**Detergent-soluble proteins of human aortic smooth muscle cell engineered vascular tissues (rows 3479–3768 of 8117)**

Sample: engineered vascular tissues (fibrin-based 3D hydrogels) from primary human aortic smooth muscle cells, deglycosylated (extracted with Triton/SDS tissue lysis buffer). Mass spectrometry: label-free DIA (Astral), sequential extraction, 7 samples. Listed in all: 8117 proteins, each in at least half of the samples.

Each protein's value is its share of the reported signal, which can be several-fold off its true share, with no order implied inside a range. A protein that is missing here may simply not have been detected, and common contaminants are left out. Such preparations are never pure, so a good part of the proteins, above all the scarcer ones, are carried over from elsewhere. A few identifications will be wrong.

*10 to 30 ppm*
Gene	Protein name	Known location
AAGAB	Alpha- and gamma-adaptin-binding protein p34	cytoplasm and cytosol
AARS2	Alanine--tRNA ligase, mitochondrial	mitochondrion
ABCA1	Phospholipid-transporting ATPase ABCA1	cell membrane and endosome
ABCB1	ATP-dependent translocase ABCB1	cell membrane and apical cell membrane
ABCD1	ATP-binding cassette sub-family D member 1	peroxisome and mitochondrion
ABHD5	1-acylglycerol-3-phosphate O-acyltransferase ABHD5	cytoplasm and lipid droplet
ABI2	Abl interactor 2	cytoplasm and nucleus
ACBD5	Acyl-CoA-binding domain-containing protein 5	peroxisome
ACOX3	Peroxisomal acyl-coenzyme A oxidase 3	peroxisome
ACYP2	Acylphosphatase-2	
ADGRL4	Adhesion G protein-coupled receptor L4	cell membrane
ADISSP	Adipose-secreted signaling protein	secreted
AFG2A	ATPase family gene 2 protein homolog A	cytoplasm and mitochondrion
AKAP8	A-kinase anchor protein 8	nucleus and nucleolus
AKAP8L	A-kinase anchor protein 8-like	nucleus and pml body
ALG8	Dolichyl pyrophosphate Glc1Man9GlcNAc2 alpha-1,3-glucosyltransferase	endoplasmic reticulum
ANKH	Mineralization regulator ANKH	cell membrane
ANKLE2	Ankyrin repeat and LEM domain-containing protein 2	endoplasmic reticulum
AP1S1	AP-1 complex subunit sigma-1A	Golgi and cytoplasmic vesicle membrane
AP3S1	AP-3 complex subunit sigma-1	Golgi and cytoplasmic vesicle membrane
APCDD1L	Protein APCDD1-like	membrane
AQR	RNA helicase aquarius	nucleus and nucleoplasm
ARL6	ADP-ribosylation factor-like protein 6	cell projection and cilium membrane
ASCC3	Activating signal cointegrator 1 complex subunit 3	nucleus and cytoplasm
ATP1B1	Sodium/potassium-transporting ATPase subunit beta-1	cell membrane and apical cell membrane
ATP5IF1	ATPase inhibitor, mitochondrial	mitochondrion
B4GAT1	Beta-1,4-glucuronyltransferase 1	Golgi
BABAM1	BRISC and BRCA1-A complex member 1	cytoplasm and nucleus
BACE2	Beta-secretase 2	cell membrane and Golgi
BCKDK	Branched-chain alpha-ketoacid dehydrogenase kinase	mitochondrion
BECN1	Beclin-1	cytoplasm and Golgi
BET1	BET1 homolog	endoplasmic reticulum and Golgi
BIN3	Bridging integrator 3	cytoplasm and cytoskeleton
BPGM	Bisphosphoglycerate mutase	
BSDC1	BSD domain-containing protein 1	
C1orf198	Uncharacterized protein C1orf198	cytoplasm
C4BPA	C4b-binding protein alpha chain	secreted
CARM1	Histone-arginine methyltransferase CARM1	nucleus and cytoplasm
CASP6	Caspase-6	cytoplasm and nucleus
CC2D1A	Coiled-coil and C2 domain-containing protein 1A	cytoplasm and nucleus
CCDC127	Coiled-coil domain-containing protein 127	
CCDC86	Coiled-coil domain-containing protein 86	nucleus and chromosome
CCND1	G1/S-specific cyclin-D1	nucleus and cytoplasm
CCNY	Cyclin-Y	cell membrane and nucleus
CCPG1	Cell cycle progression protein 1	cytoplasmic granule membrane
CDC73	Parafibromin	nucleus
CDK9	Cyclin-dependent kinase 9	nucleus and cytoplasm
CELF2	CUGBP Elav-like family member 2	nucleus and cytoplasm
CFDP1	Craniofacial development protein 1	chromosome and centromere
CHCHD1	Small ribosomal subunit protein mS37	mitochondrion and nucleus
CHCHD5	Coiled-coil-helix-coiled-coil-helix domain-containing protein 5	mitochondrion
CHD8	Chromodomain-helicase-DNA-binding protein 8	nucleus
CHLSN	Protein cholesin	secreted
CHPF2	Chondroitin sulfate glucuronyltransferase	Golgi
CISD3	CDGSH iron-sulfur domain-containing protein 3, mitochondrial	mitochondrion
CLGN	Calmegin	endoplasmic reticulum
CNOT2	CCR4-NOT transcription complex subunit 2	cytoplasm and nucleus
COG1	Conserved oligomeric Golgi complex subunit 1	Golgi
COG2	Conserved oligomeric Golgi complex subunit 2	Golgi
COG7	Conserved oligomeric Golgi complex subunit 7	Golgi
COL15A1	Collagen alpha-1(XV) chain	secreted and extracellular space
COQ6	Ubiquinone biosynthesis monooxygenase COQ6, mitochondrial	mitochondrion and Golgi
CPS1	Carbamoyl-phosphate synthase [ammonia], mitochondrial	mitochondrion and nucleus
CSAD	Cysteine sulfinic acid decarboxylase	
CSNK1E	Casein kinase I isoform epsilon	cytoplasm and nucleus
CTBP2	C-terminal-binding protein 2	nucleus and synapse
CTIF	CBP80/20-dependent translation initiation factor	cytoplasm and perinuclear region
CUEDC1	CUE domain-containing protein 1	
CUX1	Homeobox protein cut-like 1	nucleus
CWC15	Spliceosome-associated protein CWC15 homolog	nucleus
CYB5R2	NADH-cytochrome b5 reductase 2	
DCTN6	Dynactin subunit 6	cytoplasm and cytoskeleton
DDA1	DET1- and DDB1-associated protein 1	
DDI2	Protein DDI1 homolog 2	cytoplasm and cytosol
DEGS1	Sphingolipid delta(4)-desaturase DES1	mitochondrion and endoplasmic reticulum
DHRS7B	Dehydrogenase/reductase SDR family member 7B	endoplasmic reticulum
DNAJB12	DnaJ homolog subfamily B member 12	endoplasmic reticulum and nucleus
DNAJC5	DnaJ homolog subfamily C member 5	cytoplasm and cytosol
DOCK1	Dedicator of cytokinesis protein 1	cytoplasm and membrane
DSP	Desmoplakin	cell junction and desmosome
E2F4	Transcription factor E2F4	nucleus
EEFSEC	Selenocysteine-specific elongation factor	cytoplasm and nucleus
EGLN1	Egl nine homolog 1	cytoplasm and nucleus
EHHADH	Peroxisomal bifunctional enzyme	peroxisome
EIF2B5	Translation initiation factor eIF2B subunit epsilon	cytoplasm and cytosol
ELP1	Elongator complex protein 1	cytoplasm and nucleus
EMC3	ER membrane protein complex subunit 3	endoplasmic reticulum
EPHA5	Ephrin type-A receptor 5	cell membrane and cell projection
ERAP2	Endoplasmic reticulum aminopeptidase 2	endoplasmic reticulum
ERBB2	Receptor tyrosine-protein kinase erbB-2	cell membrane and cell projection
EXT2	Exostosin-2	Golgi and endoplasmic reticulum
FAM107B	Protein FAM107B	
FAM120B	Constitutive coactivator of peroxisome proliferator-activated receptor gamma	nucleus
FAM177A1	Protein FAM177A1	
FAM20B	Glycosaminoglycan xylosylkinase	Golgi
FARP1	FERM, ARHGEF and pleckstrin domain-containing protein 1	cell membrane and synapse
FBXL8	F-box/LRR-repeat protein 8	
FMC1	Protein FMC1 homolog	mitochondrion
FMR1	Fragile X messenger ribonucleoprotein 1	cytoplasm and cytoplasmic ribonucleoprotein granule
FN3K	Fructosamine-3-kinase	
FNBP1	Formin-binding protein 1	cytoplasm and cytoskeleton
FNTB	Protein farnesyltransferase subunit beta	
GCLC	Glutamate--cysteine ligase catalytic subunit	
GIT1	ARF GTPase-activating protein GIT1	cytoplasm and synapse
GLYR1	Cytokine-like nuclear factor N-PAC	nucleus and chromosome
GNL3	Guanine nucleotide-binding protein-like 3	nucleus and nucleolus
GRWD1	Glutamate-rich WD repeat-containing protein 1	nucleus and nucleolus
GTF2B	Transcription initiation factor IIB	nucleus and chromosome
GYPC	Glycophorin-C	cell membrane
H1-1	Histone H1.1	nucleus and chromosome
HACL1	2-hydroxyacyl-CoA lyase 1	peroxisome
HEXIM1	Protein HEXIM1	nucleus and cytoplasm
HMCN1	Hemicentin-1	secreted and extracellular space
HNRNPLL	Heterogeneous nuclear ribonucleoprotein L-like	
HSPB7	Heat shock protein beta-7	cytoplasm and nucleus
HTATSF1	17S U2 SnRNP complex component HTATSF1	nucleus and chromosome
IKBKG	NF-kappa-B essential modulator	cytoplasm and nucleus
IL1B	Interleukin-1 beta	cytoplasm and cytosol
INTS13	Integrator complex subunit 13	nucleus and cytoplasm
ITCH	E3 ubiquitin-protein ligase Itchy homolog	cell membrane and cytoplasm
ITGBL1	Integrin beta-like protein 1	secreted
ITPR1	Inositol 1,4,5-trisphosphate-gated calcium channel ITPR1	endoplasmic reticulum and cytoplasmic vesicle
ITPRID2	Protein ITPRID2	cytoplasm
ITSN2	Intersectin-2	cytoplasm
JAK1	Tyrosine-protein kinase JAK1	endomembrane system
KLC2	Kinesin light chain 2	cytoplasm and cytoskeleton
KPNA1	Importin subunit alpha-5	cytoplasm and nucleus
LACTB2	Endoribonuclease LACTB2	mitochondrion
LARP4B	La-related protein 4B	cytoplasm and cytosol
LCLAT1	Lysocardiolipin acyltransferase 1	endoplasmic reticulum
LGALS8	Galectin-8	cytoplasmic vesicle and cytoplasm
LIG3	DNA ligase 3	mitochondrion and nucleus
LIN7A	Protein lin-7 homolog A	cell membrane and basolateral cell membrane
LLGL1	Lethal(2) giant larvae protein homolog 1	early endosome membrane and Golgi
LRSAM1	E3 ubiquitin-protein ligase LRSAM1	cytoplasm
LSG1	Large subunit GTPase 1 homolog	cytoplasm and endoplasmic reticulum
MAK16	Protein MAK16 homolog	nucleus and nucleolus
MAP1LC3A	Microtubule-associated protein 1 light chain 3 alpha	cytoplasmic vesicle and autophagosome membrane
MARCHF5	E3 ubiquitin-protein ligase MARCHF5	mitochondrion
MICU1	Calcium uptake protein 1, mitochondrial	mitochondrion
MINDY3	Ubiquitin carboxyl-terminal hydrolase MINDY-3	nucleus
MIOS	GATOR2 complex protein MIOS	lysosome
MIPEP	Mitochondrial intermediate peptidase	mitochondrion
MLPH	Melanophilin	cytoplasm
MMGT1	ER membrane protein complex subunit 5	endoplasmic reticulum and Golgi
MOCS1	Molybdenum cofactor biosynthesis protein 1	
MPC2	Mitochondrial pyruvate carrier 2	mitochondrion
MRPL20	Large ribosomal subunit protein bL20m	mitochondrion
MRPL46	Large ribosomal subunit protein mL46	mitochondrion
MRPL48	Large ribosomal subunit protein mL48	mitochondrion
MRPL55	Large ribosomal subunit protein mL55	mitochondrion
MRPS25	Small ribosomal subunit protein mS25	mitochondrion
MRPS31	Small ribosomal subunit protein mS31	mitochondrion
MSH6	DNA mismatch repair protein Msh6	nucleus and chromosome
MTX3	Metaxin-3	mitochondrion
NCKIPSD	NCK-interacting protein with SH3 domain	nucleus
NDUFA11	NADH dehydrogenase [ubiquinone] 1 alpha subcomplex subunit 11	mitochondrion
NECTIN2	Nectin-2	cell membrane
NELFA	Negative elongation factor A	nucleus
NELFB	Negative elongation factor B	nucleus
NFIB	Nuclear factor 1 B-type	nucleus
NISCH	Nischarin	cell membrane and cytoplasm
NMD3	60S ribosomal export protein NMD3	cytoplasm and nucleus
NMRAL1	NmrA-like family domain-containing protein 1	cytoplasm and perinuclear region
NOP16	Nucleolar protein 16	nucleus and nucleolus
NUDCD2	NudC domain-containing protein 2	chromosome and centromere
NUP153	Nuclear pore complex protein Nup153	nucleus and nuclear pore complex
NUP58	Nucleoporin p58/p45	nucleus and nuclear pore complex
NXF1	Nuclear RNA export factor 1	nucleus and nucleoplasm
OCC1	Overexpressed in colon carcinoma 1 protein	
OPA3	Optic atrophy 3 protein	mitochondrion
OSMR	Oncostatin-M-specific receptor subunit beta	membrane
PAIP2	Polyadenylate-binding protein-interacting protein 2	cytoplasm
PAK1	Serine/threonine-protein kinase PAK 1	cytoplasm and cell junction
PAPOLA	Poly(A) polymerase alpha	cytoplasm and nucleus
PARP10	Protein mono-ADP-ribosyltransferase PARP10	nucleus and nucleolus
PDCL	Phosducin-like protein	cell projection and cilium
PEAK1	Inactive tyrosine-protein kinase PEAK1	cytoplasm and cytoskeleton
PES1	Pescadillo homolog	nucleus and nucleolus
PFKFB2	6-phosphofructo-2-kinase/fructose-2,6-bisphosphatase 2	
PGM5	Phosphoglucomutase-like protein 5	cell junction and adherens junction
PHLDB2	Pleckstrin homology-like domain family B member 2	cytoplasm and cell cortex
PIK3R4	Phosphoinositide 3-kinase regulatory subunit 4	late endosome and cytoplasmic vesicle
PKD2	Polycystin-2	cell projection and cilium membrane
PKN1	Serine/threonine-protein kinase N1	cytoplasm and nucleus
PLEKHF1	Pleckstrin homology domain-containing family F member 1	nucleus and cytoplasm
POC1B	POC1 centriolar protein homolog B	cytoplasm and cytoskeleton
POLR1C	DNA-directed RNA polymerases I and III subunit RPAC1	nucleus and nucleolus
POLR1D	DNA-directed RNA polymerases I and III subunit RPAC2	nucleus and nucleolus
POLR2I	DNA-directed RNA polymerase II subunit RPB9	nucleus and nucleolus
PPIL4	Peptidyl-prolyl cis-trans isomerase-like 4	nucleus
PPIP5K2	Inositol hexakisphosphate and diphosphoinositol-pentakisphosphate kinase 2	cytoplasm and cytosol
PPL	Periplakin	cell junction and desmosome
PPP1R11	E3 ubiquitin-protein ligase PPP1R11	
PPT2	Lysosomal thioesterase PPT2	lysosome
PREX1	Phosphatidylinositol 3,4,5-trisphosphate-dependent Rac exchanger 1 protein	cytoplasm and cytosol
PRP4K	Serine/threonine-protein kinase PRP4 homolog	nucleus and chromosome
PTPRA	Receptor-type tyrosine-protein phosphatase alpha	cell membrane and cell junction
PUM1	Pumilio homolog 1	cytoplasm and p-body
PXK	PX domain-containing protein kinase-like protein	cytoplasm and cell membrane
PYCR3	Pyrroline-5-carboxylate reductase 3	cytoplasm
RAB22A	Ras-related protein Rab-22A	endosome membrane and cell membrane
RABEP1	Rab GTPase-binding effector protein 1	cytoplasm and early endosome
RANBP6	Ran-binding protein 6	cytoplasm and nucleus
RASA1	Ras GTPase-activating protein 1	cytoplasm
RBCK1	RanBP-type and C3HC4-type zinc finger-containing protein 1	
RBM17	Splicing factor 45	nucleus
RBM25	RNA-binding protein 25	nucleus and cytoplasm
RFC4	Replication factor C subunit 4	nucleus
RFT1	Man(5)GlcNAc(2)-PP-dolichol translocation protein RFT1	endoplasmic reticulum
RHOB	Rho-related GTP-binding protein RhoB	late endosome membrane and cell membrane
RHOC	Rho-related GTP-binding protein RhoC	cell membrane and cleavage furrow
RIPK1	Receptor-interacting serine/threonine-protein kinase 1	cytoplasm and cell membrane
RIPOR1	Rho family-interacting cell polarization regulator 1	cytoplasm and Golgi
RNF126	E3 ubiquitin-protein ligase RNF126	cytoplasm and nucleus
RPA3	Replication protein A 14 kDa subunit	nucleus
RRM2B	Ribonucleoside-diphosphate reductase subunit M2 B	cytoplasm and nucleus
RRP1B	Ribosomal RNA processing protein 1 homolog B	nucleus and nucleolus
RUFY2	RUN and FYVE domain-containing protein 2	nucleus
RUFY3	Protein RUFY3	cytoplasm and endomembrane system
RWDD1	RWD domain-containing protein 1	
SAAL1	Protein SAAL1	nucleus
SASH1	SAM and SH3 domain-containing protein 1	cytoplasm
SCRN3	Secernin-3	
SELENOH	Selenoprotein H	
SELENOO	Protein adenylyltransferase SelO, mitochondrial	mitochondrion
SELENOT	Thioredoxin reductase-like selenoprotein T	endoplasmic reticulum
SEMA3C	Semaphorin-3C	secreted
SERPING1	Plasma protease C1 inhibitor	secreted
SH3GLB2	Endophilin-B2	cytoplasm
SHPK	Sedoheptulokinase	cytoplasm
SLC38A7	Sodium-coupled neutral amino acid transporter 7	lysosome and cell projection
SLC4A1AP	Kanadaptin	nucleus and cytoplasm
SLC52A2	Solute carrier family 52, riboflavin transporter, member 2	cell membrane
SLC67A1	Solute carrier family 67 member A1	apical cell membrane
SLTM	SAFB-like transcription modulator	nucleus
SMIM20	Small integral membrane protein 20	mitochondrion and secreted
SMYD5	Protein-lysine N-trimethyltransferase SMYD5	cytoplasm
SNRNP27	U4/U6.U5 small nuclear ribonucleoprotein 27 kDa protein	nucleus
SNRPB2	U2 small nuclear ribonucleoprotein B''	nucleus
SON	Protein SON	nucleus
SPAG7	Sperm-associated antigen 7	nucleus
SPIN1	Spindlin-1	nucleus and nucleolus
SRA1	Steroid receptor RNA activator 1	nucleus and cytoplasm
SRGAP2	SLIT-ROBO Rho GTPase-activating protein 2	cell membrane and cell projection
SRXN1	Sulfiredoxin-1	cytoplasm
SSC5D	Soluble scavenger receptor cysteine-rich domain-containing protein SSC5D	secreted and cytoplasm
SSH1	Protein phosphatase Slingshot homolog 1	cytoplasm and cytoskeleton
STX16	Syntaxin-16	Golgi and cytoplasm
SUN1	SUN domain-containing protein 1	nucleus
SYNE3	Nesprin-3	nucleus and rough endoplasmic reticulum
SYNJ1	Synaptojanin-1	cytoplasm and perinuclear region
TAB1	TGF-beta-activated kinase 1 and MAP3K7-binding protein 1	cytoplasm and cytosol
TACO1	Translational activator of cytochrome c oxidase 1	mitochondrion
TBC1D24	TBC1 domain family member 24	cell membrane and cytoplasm
TBC1D8B	TBC1 domain family member 8B	cytoplasm and cytosol
TBCC	Tubulin-specific chaperone C	cytoplasm
TEX10	Testis-expressed protein 10	nucleus and nucleoplasm
THAP12	52 kDa repressor of the inhibitor of the protein kinase	
THNSL1	Threonine synthase-like 1	
THOC3	THO complex subunit 3	nucleus
TIMM10B	Mitochondrial import inner membrane translocase subunit Tim10 B	mitochondrion
TIMM17B	Mitochondrial import inner membrane translocase subunit Tim17-B	mitochondrion
TIMM22	Mitochondrial import inner membrane translocase subunit Tim22	mitochondrion
TINAGL1	Tubulointerstitial nephritis antigen-like	secreted
TMEM115	Transmembrane protein 115	Golgi
TMEM132A	Transmembrane protein 132A	Golgi and endoplasmic reticulum
TMEM222	Transmembrane protein 222	membrane and cell projection
TMEM256	Transmembrane protein 256	membrane
TMEM63B	Mechanosensitive cation channel TMEM63B	cell membrane and endoplasmic reticulum
TMEM9	Proton-transporting V-type ATPase complex assembly regulator TMEM9	lysosome and late endosome membrane
TOMM20	Mitochondrial import receptor subunit TOM20 homolog	mitochondrion
TOR1B	Torsin-1B	endoplasmic reticulum and nucleus
TPST1	Protein-tyrosine sulfotransferase 1	Golgi
TRIM32	E3 ubiquitin-protein ligase TRIM32	cytoplasm and mitochondrion
TRIO	Triple functional domain protein	cytoplasm and cell projection
TRMT1	tRNA (guanine(26)-N(2))-dimethyltransferase	mitochondrion and nucleus
TSR1	Pre-rRNA-processing protein TSR1 homolog	nucleus and nucleolus
TUBGCP2	Gamma-tubulin complex component 2	cytoplasm and cytoskeleton
TXNL4A	Thioredoxin-like protein 4A	nucleus
UBXN7	UBX domain-containing protein 7	nucleus
UHRF2	E3 ubiquitin-protein ligase UHRF2	nucleus and chromosome
VPS33B	Vacuolar protein sorting-associated protein 33B	late endosome membrane and lysosome
WTAP	Pre-mRNA-splicing regulator WTAP	nucleus and nucleoplasm
XPC	DNA repair protein complementing XP-C cells	nucleus and chromosome
XPO5	Exportin-5	nucleus and cytoplasm
ZC3H14	Zinc finger CCCH domain-containing protein 14	nucleus and cytoplasm
ZNF175	Zinc finger protein 175	cytoplasm and nucleus
ZNF622	Cytoplasmic 60S subunit biogenesis factor ZNF622	cytoplasm and nucleus
ZNF638	Zinc finger protein 638	nucleus